Phosphoglycerate mutase 3 (GPM3) in Saccharomyces cerevisiae

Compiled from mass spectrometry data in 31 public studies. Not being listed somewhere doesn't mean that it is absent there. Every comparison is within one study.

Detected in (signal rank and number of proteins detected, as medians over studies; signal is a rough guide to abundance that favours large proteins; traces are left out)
- cultured cells — #1900 of 3600 (28 studies, middle half 1600 to 2200)

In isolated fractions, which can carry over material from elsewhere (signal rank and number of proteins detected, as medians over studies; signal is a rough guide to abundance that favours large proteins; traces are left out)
- cultured cells, soluble fraction — #710 of 2700 (1 study)

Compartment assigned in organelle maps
- cytosol — yeast cells

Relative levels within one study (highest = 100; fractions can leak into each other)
- fractions of cultured cells: 30 kDa filter retentate 100, 50 kDa filter retentate 28
- fractions of cultured cells: cytosol 100, 1,000 g pellet 16, 24,000 g pellet 11, 3,000 g pellet 8, down to 78,000 g pellet 5

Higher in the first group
- Saccharomyces cerevisiae cells; 37 °C for 60 min vs 25 °C, Hsf1-depleted Msn2/4-deleted cells: quantified only in Mutant pellet 37C (n=3)
- Saccharomyces cerevisiae anchor-away strain cells; 42 °C for 30 min vs 25 °C, Hsf1-depleted Msn2/4-deleted cells: 4.9x (n=3)
- clarified lysate of Saccharomyces cerevisiae BY4742 cells from log-phase culture; desiccated and rehydrated soluble fraction vs total lysate: 1.9x (n=3)

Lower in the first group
- wild-type Saccharomyces cerevisiae cells grown in SCD medium; tunicamycin (4 h) vs untreated: quantified only in WT untreated (n=4)
- wild-type Saccharomyces cerevisiae cells grown in SCD medium; tunicamycin (4 h) vs untreated, in rpn4 deletion cells: 4x (n=4)
- Saccharomyces cerevisiae cells; 42 °C for 60 min vs 25 °C, Hsf1-depleted Msn2/4-deleted cells: 2.7x (n=3)
- Saccharomyces cerevisiae cells; Hsf1 depletion with Msn2/Msn4 deletion vs wild type, at 42 °C for 60 min: 3x (n=3)
- Saccharomyces cerevisiae BY4741 cells; 2 h glycerol at 37°C vs glucose, wild type: 3x (n=4)
- whole-cell homogenate of Saccharomyces cerevisiae (strain SSY122) cells grown in SCD medium; 2 ug/ml tunicamycin (3 h) vs untreated: 3.6x (n=3)
- Saccharomyces cerevisiae cells; ethanol vs glucose as carbon source, wild type: quantified only in WT glucose (n=4)